## Anionic metabolites and fatty acids in mouse stool after saline infusions (negative-mode LC-MS)

Fresh stool was collected from control mice that had received saline by retro-orbital infusion twice a week for two weeks, before any irradiation. Negative-mode LC-MS detects mainly free fatty acids, organic acids, sugars and phosphorylated compounds. Stool content reflects diet, host secretions and microbial fermentation.

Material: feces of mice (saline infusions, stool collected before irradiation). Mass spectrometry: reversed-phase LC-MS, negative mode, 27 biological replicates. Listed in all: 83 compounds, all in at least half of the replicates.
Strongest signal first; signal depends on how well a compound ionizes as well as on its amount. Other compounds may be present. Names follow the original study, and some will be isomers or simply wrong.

• Linoleic acid
• FA 18:1
• Palmitic acid
• FA 20:4
• Taurine
• Picolinic acid
• Docosahexaenoic acid
• Adenine
• EPA
• Uracil
• Glucose
• FA 18:3
• Butyric acid
• 5-Hydroxyindoleacetic acid
• Dodecanedioic acid
• Lactic acid
• Rhamnose
• Dihomo-gamma-linolenic acid
• FA 16:1
• Ribose
• Aspartic acid
• Quinolinic acid
• Succinic acid
• Docosapentaenoic acid
• Ascorbic acid
• Pelargonic acid
• Glutamine
• 3D-(3,5/4)-Trihydroxycyclohexane-1,2-dione
• Valeric acid
• Ornithine
• 2-Oxoglutaric acid
• Serine
• Myristic acid
• Maltose
• 2-Hydroxyglutaric acid or Citramalic acid
• N-Acetylneuraminic acid
• Thymine
• Pyruvic acid
• Caprylic acid
• Caproic acid
• Phosphate
• Cysteinesulfinic acid
• Heptanoic acid
• Malic acid
• Cysteic acid
• Maltotriose
• 2-Oxoglutaramic acid
• Mannitol
• Arabitol
• Lauric acid
• Capric acid
• gamma-Oxalocrotonic acid
• Glucose 6-phosphate or Glucose 1-phosphate or Fructose 6-phosphate
• Asparagine
• Citric acid
• Pyridoxamine 5'-phosphate
• Fumaric acid
• N-Acetylcitrulline
• dTMP
• 5,6-Dihydrothymine
• FA 14:1
• Biliverdin
• Bilirubin
• 3-Phosphonooxypyruvic acid
• UMP
• 2-Aminomuconic acid
• 3-Sulfocatechol
• Allantoin
• Pantetheine 4'-phosphate
• Ribose 1-phosphate
• S-Adenosylmethionine
• S1P
• Sedoheptulose 1-phosphate
• 8-Methoxykynurenic acid
• Glycerol 3-phosphate
• Guanosine
• Inosine
• Dehydroascorbic acid
• Phosphoenolpyruvic acid
• 4'-Phosphopantothenic acid
• ADP-ribose
• UDP-glucose
• 2-Phosphoglyceric acid or 3-Phosphoglyceric acid

Long-chain free fatty acids, led by linoleic acid, an 18:1 fatty acid and palmitic acid, rank at the top, likely reflecting unabsorbed dietary lipid. Butyric acid, a short-chain fermentation product, and taurine, from bile acid deconjugation, also rank fairly high.